# Phf11 PHD finger protein 11, Rattus norvegicus

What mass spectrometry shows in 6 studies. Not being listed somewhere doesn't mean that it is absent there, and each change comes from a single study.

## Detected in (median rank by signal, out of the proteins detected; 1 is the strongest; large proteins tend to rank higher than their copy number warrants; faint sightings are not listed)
• spleen	no. 900 of 2600 (1 study)
• liver	no. 2500 of 3700 (5 studies, 1400 to 2600)

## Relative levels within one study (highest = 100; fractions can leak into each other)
• spleen 100, lung 13, liver 11

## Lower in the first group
• low-dose disulfiram vs control diet, in liver of adult male Sprague-Dawley rats fed a standard diet: 2.4× (n=8)
• high-dose disulfiram vs control diet, in liver of adult male Sprague-Dawley rats fed a standard diet: 2.4× (n=8)